ATP6V1B (V-type proton ATPase subunit B) in Gallus gallus [P49712]

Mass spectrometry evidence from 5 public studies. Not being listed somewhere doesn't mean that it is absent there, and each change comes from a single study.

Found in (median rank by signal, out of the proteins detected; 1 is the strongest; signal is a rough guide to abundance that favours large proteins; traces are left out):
• midbrain  #880 of 5800 (1 study)
• bursa of Fabricius (Gallus gallus with Reticuloendotheliosis virus)  #940 of 5600 (1 study)
• liver  #740 of 1200 (1 study)
• DT40 cells  #1600 of 5100 (2 studies, 1300 to 1800)